**Plasmodium falciparum PF3D7_1459000 (RNA helicase)**

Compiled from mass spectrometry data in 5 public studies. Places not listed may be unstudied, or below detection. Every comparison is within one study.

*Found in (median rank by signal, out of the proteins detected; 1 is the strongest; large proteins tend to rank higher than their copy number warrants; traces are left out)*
- cultured cells (Plasmodium falciparum with Homo sapiens); #380 of 2600 (1 study)
- asexual blood stage (Plasmodium falciparum with Homo sapiens); #650 of 5900 (1 study)
- cultured cells; #710 of 3800 (2 studies, 620 to 800)
- stage V gametocytes; #640 of 2300 (1 study)
- gametocytes; #1000 of 4300 (1 study)